## CNTN1 (Contactin-1) in Equus caballus

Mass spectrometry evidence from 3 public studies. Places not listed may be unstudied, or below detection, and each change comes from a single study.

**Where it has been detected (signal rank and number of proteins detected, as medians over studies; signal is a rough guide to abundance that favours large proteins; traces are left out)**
• right atrium [#2500 of 4800 (1 study)]
• superficial digital flexor tendon [#2500 of 4600 (1 study)]
• deep digital flexor tendon [#2500 of 3900 (1 study)]
• common digital extensor tendon [#2500 of 3800 (1 study)]
• right ventricle [#3100 of 4600 (1 study)]
• left atrium [#3100 of 4500 (1 study)]

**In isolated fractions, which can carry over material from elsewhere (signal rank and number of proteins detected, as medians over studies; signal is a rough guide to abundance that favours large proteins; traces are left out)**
• blood plasma, depleted of abundant proteins [#130 of 930 (1 study)]